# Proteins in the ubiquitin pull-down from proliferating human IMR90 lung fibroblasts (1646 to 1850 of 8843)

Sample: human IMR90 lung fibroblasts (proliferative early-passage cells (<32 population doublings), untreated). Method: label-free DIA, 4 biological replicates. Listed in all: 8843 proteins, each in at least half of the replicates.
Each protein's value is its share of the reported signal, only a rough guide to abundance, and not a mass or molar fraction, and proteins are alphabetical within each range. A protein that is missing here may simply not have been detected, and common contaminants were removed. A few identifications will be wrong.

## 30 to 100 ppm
- Alanine--tRNA ligase, mitochondrial (AARS2)
- ATP-binding cassette sub-family F member 1 (ABCF1)
- Putative protein-lysine deacylase ABHD14B (ABHD14B)
- Monoacylglycerol lipase ABHD6 (ABHD6)
- Costars family protein ABRACL (ABRACL)
- Aconitate hydratase, mitochondrial (ACO2)
- Double-stranded RNA-specific adenosine deaminase (ADAR)
- AH receptor-interacting protein (AIP)
- Adenylate kinase 2, mitochondrial (AK2)
- Adenylate kinase isoenzyme 5 (AK5)
- Aldo-keto reductase family 1 member C1 (AKR1C1)
- AP-3 complex subunit delta-1 (AP3D1)
- Acylamino-acid-releasing enzyme (APEH)
- Apoptosis inhibitor 5 (API5)
- Brefeldin A-inhibited guanine nucleotide-exchange protein 1 (ARFGEF1)
- Armadillo repeat-containing protein 10 (ARMC10)
- ATP synthase F(0) complex subunit e, mitochondrial (ATP5ME)
- ATP synthase F(0) complex subunit j, mitochondrial (ATP5MJ)
- Ataxin-1-like (ATXN1L)
- Brain acid soluble protein 1 (BASP1)
- UPF0696 protein C11orf68 (C11orf68)
- Calmodulin-regulated spectrin-associated protein 1 (CAMSAP1)
- Caveolae-associated protein 2 (CAVIN2)
- PAT complex subunit CCDC47 (CCDC47)
- CD81 antigen (CD81)
- Centrosomal protein of 170 kDa (CEP170)
- MICOS complex subunit MIC19 (CHCHD3)
- Charged multivesicular body protein 2a (CHMP2A)
- H(+)/Cl(-) exchange transporter 5 (CLCN5)
- CAP-Gly domain-containing linker protein 2 (CLIP2)
- 2',3'-cyclic-nucleotide 3'-phosphodiesterase (CNP)
- Protein canopy homolog 4 (CNPY4)
- COMM domain-containing protein 10 (COMMD10)
- COP9 signalosome complex subunit 3 (COPS3)
- COP9 signalosome complex subunit 5 (COPS5)
- COP9 signalosome complex subunit 6 (COPS6)
- COP9 signalosome complex subunit 7b (COPS7B)
- Coronin-1A (CORO1A)
- Cytochrome c oxidase subunit 6C (COX6C)
- Rootletin (CROCC)
- C-terminal-binding protein 1 (CTBP1)
- Cytochrome c1, heme protein, mitochondrial (CYC1)
- Cytoplasmic FMR1-interacting protein 1 (CYFIP1)
- Acyl-CoA-binding protein (DBI)
- N(G),N(G)-dimethylarginine dimethylaminohydrolase 1 (DDAH1)
- Discoidin domain-containing receptor 2 (DDR2)
- Probable ATP-dependent RNA helicase DDX46 (DDX46)
- Diacylglycerol kinase zeta (DGKZ)
- DnaJ homolog subfamily B member 1 (DNAJB1)
- DnaJ homolog subfamily C member 8 (DNAJC8)
- Dynamin-1 (DNM1)
- Dipeptidyl peptidase 3 (DPP3)
- Developmentally-regulated GTP-binding protein 2 (DRG2)
- Cytoplasmic dynein 1 light intermediate chain 2 (DYNC1LI2)
- EGF-like repeat and discoidin I-like domain-containing protein 3 (EDIL3)
- Eukaryotic translation elongation factor 1 epsilon-1 (EEF1E1)
- Interferon-induced, double-stranded RNA-activated protein kinase (EIF2AK2)
- Echinoderm microtubule-associated protein-like 3 (EML3)
- Echinoderm microtubule-associated protein-like 4 (EML4)
- Gamma-enolase (ENO2)
- Ephrin type-A receptor 2 (EPHA2)
- Endoplasmic reticulum aminopeptidase 2 (ERAP2)
- Erbin (ERBIN)
- Endoplasmic reticulum-Golgi intermediate compartment protein 3 (ERGIC3)
- Endoplasmic reticulum resident protein 44 (ERP44)
- Fragile X messenger ribonucleoprotein 1 (FMR1)
- Lysosomal acid glucosylceramidase (GBA1)
- Gem-associated protein 4 (GEMIN4)
- Gap junction alpha-1 protein (GJA1)
- Glucosamine-6-phosphate deaminase 1 (GNPDA1)
- Vesicle transport protein GOT1B (GOLT1B)
- G protein-coupled receptor 107 (GPR107)
- Growth factor receptor-bound protein 2 (GRB2)
- Glutathione S-transferase kappa 1 (GSTK1)
- GTP-binding protein 10 (GTPBP10)
- Heme-binding protein 2 (HEBP2)
- Probable E3 ubiquitin-protein ligase HERC4 (HERC4)
- BLOC-2 complex member HPS5 (HPS5)
- E3 ubiquitin-protein ligase HUWE1 (HUWE1)
- Isoleucine--tRNA ligase, mitochondrial (IARS2)
- Ras GTPase-activating-like protein IQGAP3 (IQGAP3)
- Integrin alpha-V (ITGAV)
- ER lumen protein-retaining receptor 1 (KDELR1)
- Kinectin (KTN1)
- Laminin subunit beta-1 (LAMB1)
- La-related protein 6 (LARP6)
- Leucine--tRNA ligase, cytoplasmic (LARS1)
- Delta(14)-sterol reductase LBR (LBR)
- Low-density lipoprotein receptor (LDLR)
- Alpha-2-macroglobulin receptor-associated protein (LRPAP1)
- Putative RNA-binding protein Luc7-like 1 (LUC7L)
- Acyl-protein thioesterase 2 (LYPLA2)
- Cation-dependent mannose-6-phosphate receptor (M6PR)
- Microtubule actin crosslinking factor 1 (MACF1)
- Dual specificity mitogen-activated protein kinase kinase 3 (MAP2K3)
- Serine/threonine-protein kinase MARK2 (MARK2)
- DNA replication licensing factor MCM4 (MCM4)
- MTOR-associated protein MEAK7 (MEAK7)
- Methionine aminopeptidase 1 (METAP1)
- tRNA N(3)-cytidine methyltransferase METTL2B (METTL2B)
- Mannose-P-dolichol utilization defect 1 protein (MPDU1)
- NADH-ubiquinone oxidoreductase chain 1 (MT-ND1)
- Protein LYRIC (MTDH)
- Methenyltetrahydrofolate synthase domain-containing protein (MTHFSD)
- E3 ubiquitin-protein ligase MYCBP2 (MYCBP2)
- Unconventional myosin-Ie (MYO1E)
- N-alpha-acetyltransferase 10 (NAA10)
- NAD kinase 2, mitochondrial (NADK2)
- BOS complex subunit NCLN (NCLN)
- NADH dehydrogenase [ubiquinone] 1 alpha subcomplex subunit 9, mitochondrial (NDUFA9)
- NADH dehydrogenase [ubiquinone] 1 beta subcomplex subunit 10 (NDUFB10)
- NADH dehydrogenase [ubiquinone] 1 beta subcomplex subunit 11, mitochondrial (NDUFB11)
- NADH dehydrogenase [ubiquinone] flavoprotein 2, mitochondrial (NDUFV2)
- BOS complex subunit NOMO1 (NOMO1)
- Nardilysin (NRDC)
- Nucleobindin-2 (NUCB2)
- Nuclear pore complex protein Nup153 (NUP153)
- OCIA domain-containing protein 1 (OCIAD1)
- Oligosaccharyltransferase complex subunit OSTC (OSTC)
- Protein mono-ADP-ribosyltransferase PARP4 (PARP4)
- PEST proteolytic signal-containing nuclear protein (PCNP)
- Programmed cell death protein 5 (PDCD5)
- Pyruvate dehydrogenase E1 component subunit beta, mitochondrial (PDHB)
- Retrotransposon-derived protein PEG10 (PEG10)
- PHD finger-like domain-containing protein 5A (PHF5A)
- GDP-fucose protein O-fucosyltransferase 1 (POFUT1)
- Liprin-beta-1 (PPFIBP1)
- Peptidyl-prolyl cis-trans isomerase D (PPID)
- Serine/threonine-protein phosphatase PP1-gamma catalytic subunit (PPP1CC)
- Serine/threonine-protein phosphatase 2A regulatory subunit B'' subunit alpha (PPP2R3A)
- Lysosomal Pro-X carboxypeptidase (PRCP)
- 26S proteasome non-ATPase regulatory subunit 10 (PSMD10)
- Proteasome inhibitor PI31 subunit (PSMF1)
- Paraspeckle component 1 (PSPC1)
- Tyrosine-protein phosphatase non-receptor type 11 (PTPN11)
- Pituitary tumor-transforming gene 1 protein-interacting protein (PTTG1IP)
- Pyrroline-5-carboxylate reductase 1, mitochondrial (PYCR1)
- Queuine tRNA-ribosyltransferase accessory subunit 2 (QTRT2)
- Ras-related protein Rab-27A (RAB27A)
- Rab3 GTPase-activating protein catalytic subunit (RAB3GAP1)
- Rab3 GTPase-activating protein non-catalytic subunit (RAB3GAP2)
- Ras-related protein Rab-4A (RAB4A)
- Ras-related protein Rab-5A (RAB5A)
- Ras-related protein Rab-5B (RAB5B)
- Ran-binding protein 6 (RANBP6)
- Ras-related protein Rap-2c (RAP2C)
- Histone-binding protein RBBP4 (RBBP4)
- RNA-binding protein 10 (RBM10)
- RNA-binding protein 4B (RBM4B)
- RNA-binding protein 8A (RBM8A)
- RNA-binding protein with multiple splicing (RBPMS)
- Replication factor C subunit 5 (RFC5)
- Rho-related GTP-binding protein RhoG (RHOG)
- E3 ubiquitin-protein ligase RNF31 (RNF31)
- RNA-binding protein with serine-rich domain 1 (RNPS1)
- Mitochondrial mRNA pseudouridine synthase RPUSD3 (RPUSD3)
- Protein S100-A16 (S100A16)
- Protein strawberry notch homolog 1 (SBNO1)
- Secretory carrier-associated membrane protein 1 (SCAMP1)
- Secretory carrier-associated membrane protein 2 (SCAMP2)
- Protein SCO1 homolog, mitochondrial (SCO1)
- Protein transport protein Sec24C (SEC24C)
- Splicing factor 3B subunit 4 (SF3B4)
- SH3 and PX domain-containing protein 2B (SH3PXD2B)
- Mitochondrial 2-oxoglutarate/malate carrier protein (SLC25A11)
- Solute carrier family 35 member E3 (SLC35E3)
- Anion exchange protein 2 (SLC4A2)
- WD40 repeat-containing protein SMU1 (SMU1)
- Spastin (SPAST)
- Signal recognition particle 19 kDa protein (SRP19)
- Signal recognition particle subunit SRP72 (SRP72)
- Serine/arginine repetitive matrix protein 2 (SRRM2)
- RNA polymerase II subunit A C-terminal domain phosphatase SSU72 (SSU72)
- Double-stranded RNA-binding protein Staufen homolog 1 (STAU1)
- Stromal interaction molecule 1 (STIM1)
- Striatin-4 (STRN4)
- Small ubiquitin-related modifier 1 (SUMO1)
- Nesprin-1 (SYNE1)
- Synemin (SYNM)
- FAST kinase domain-containing protein 4 (TBRG4)
- Treacle protein (TCOF1)
- Telomerase protein component 1 (TEP1)
- Tuftelin-interacting protein 11 (TFIP11)
- Thiamine-triphosphatase (THTPA)
- Transmembrane 9 superfamily member 4 (TM9SF4)
- Translation machinery-associated protein 7 (TMA7)
- Transmembrane protein 214 (TMEM214)
- Tropomodulin-3 (TMOD3)
- DNA topoisomerase 2-beta (TOP2B)
- Pachytene checkpoint protein 2 homolog (TRIP13)
- Thioredoxin domain-containing protein 9 (TXNDC9)
- Uveal autoantigen with coiled-coil domains and ankyrin repeats (UACA)
- Ubiquitin-conjugating enzyme E2 Z (UBE2Z)
- Ubiquitin recognition factor in ER-associated degradation protein 1 (UFD1)
- E3 UFM1-protein ligase 1 (UFL1)
- Cytochrome b-c1 complex subunit 7 (UQCRB)
- Cytochrome b-c1 complex subunit Rieske, mitochondrial (UQCRFS1)
- Prefoldin subunit 3 (VBP1)
- Deubiquitinating protein VCPIP1 (VCPIP1)
- Vacuolar protein sorting-associated protein 8 homolog (VPS8)
- WD repeat-containing protein 91 (WDR91)
- Protein Wiz (WIZ)
- Xaa-Pro aminopeptidase 1 (XPNPEP1)
- Protein YIF1A (YIF1A)
- YTH domain-containing family protein 2 (YTHDF2)